**PA5257 (HemY N-terminal domain-containing protein) in Pseudomonas aeruginosa [Q9HTT8]**

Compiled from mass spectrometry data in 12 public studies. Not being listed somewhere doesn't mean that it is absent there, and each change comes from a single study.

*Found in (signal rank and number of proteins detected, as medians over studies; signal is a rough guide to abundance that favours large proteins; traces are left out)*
- cultured cells (Pseudomonas aeruginosa with Pseudomonas phage WCHPA-P1)	rank 370 of 3400 (1 study)
- cultured cells	rank 700 of 2800 (9 studies, middle half 450 to 870)
- cultured cells (Pseudomonas aeruginosa with Pseudomonas phage phiKZ)	rank 830 of 3000 (2 studies, 710 to 940)
- intracellular in epithelial cells (Pseudomonas aeruginosa with Homo sapiens)	rank 1500 of 4200 (1 study)

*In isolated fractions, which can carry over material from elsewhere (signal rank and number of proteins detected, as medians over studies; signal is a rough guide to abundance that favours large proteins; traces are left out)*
- cultured cells, extracellular vesicles	rank 250 of 1200 (1 study)

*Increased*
- Pseudomonas aeruginosa clinical isolate LESB58 grown in cation-adjusted Mueller-Hinton broth | carbenicillin (4 h) vs untreated 4 h control | 3.1-fold (n=4)